**SMYD2 (SET and MYND domain containing 2), Sus scrofa [ENSSSCP00000016522]**

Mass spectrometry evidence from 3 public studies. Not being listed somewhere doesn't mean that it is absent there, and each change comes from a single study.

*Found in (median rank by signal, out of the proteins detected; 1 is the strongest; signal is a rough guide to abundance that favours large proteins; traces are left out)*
left ventricle | no. 1900 of 5000 (1 study)
longissimus dorsi muscle | no. 2200 of 5100 (1 study)
right ventricle | no. 2300 of 5000 (1 study)
heart left ventricle | no. 2400 of 3500 (1 study)

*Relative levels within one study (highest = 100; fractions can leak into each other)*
left ventricle 100, right ventricle 60, left atrium 11, right atrium 5

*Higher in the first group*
longissimus dorsi muscle of large-body Lijiang pigs; 6 months vs 0 months old, large-body Lijiang pigs: 1.6-fold (n=3)

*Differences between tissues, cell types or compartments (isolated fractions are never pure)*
heart tissue biopsies of pigs; left atrium vs left ventricle: 8.1-fold lower (n=3)
heart tissue biopsies of pigs; right atrium vs right ventricle: 11-fold lower (n=3)